Larp7 (La-related protein 7), Drosophila melanogaster

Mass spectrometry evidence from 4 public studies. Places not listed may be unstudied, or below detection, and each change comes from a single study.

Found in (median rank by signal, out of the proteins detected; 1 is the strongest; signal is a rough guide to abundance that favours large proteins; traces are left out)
* embryo [rank 960 of 1600 (1 study)]
* S2R+ cells [rank 2800 of 4200 (1 study)]
* prepupa [rank 3900 of 6900 (1 study)]

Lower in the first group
* P. entomophila infection (16 h) vs uninfected — dissected guts of adult female Drosophila melanogaster — 3-fold (n=5)